**ZEAMMB73_Zm00001d020898 (Heat shock protein 90-2) in Zea mays [A0A1D6I6T7]**

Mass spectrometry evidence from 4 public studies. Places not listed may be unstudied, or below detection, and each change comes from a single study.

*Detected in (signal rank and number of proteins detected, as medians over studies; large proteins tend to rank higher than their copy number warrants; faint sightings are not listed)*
• embryo — #140 of 1700 (1 study)
• root (Zea mays with Herbaspirillum seropedicae) — #270 of 1000 (1 study)
• leaf — #440 of 1700 (1 study)
• leaf (Zea mays with Bipolaris maydis) — #450 of 680 (1 study)
• callus — #670 of 1400 (1 study)

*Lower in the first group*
• callus induced from immature embryo (one month) vs immature embryo — callus induced in culture from immature zygotic embryos of maize Tuxpeño VS-535 vs immature zygotic embryos of maize Tuxpeño VS-535 — 3.8-fold (n=3)
• callus induced from mature embryo (one month) vs mature embryo — callus induced in culture from mature zygotic embryos of maize Tuxpeño VS-535 vs mature zygotic embryos of maize Tuxpeño VS-535 — 2.6-fold (n=3)
• mature embryo vs immature embryo — mature zygotic embryos of maize Tuxpeño VS-535 vs immature zygotic embryos of maize Tuxpeño VS-535 — 1.7-fold (n=3)
• Herbaspirillum seropedicae HRC54 inoculation vs uninoculated — roots of maize seedlings (var. Dekalb 7815) grown in CaCl2 solution — 1.7-fold (n=3)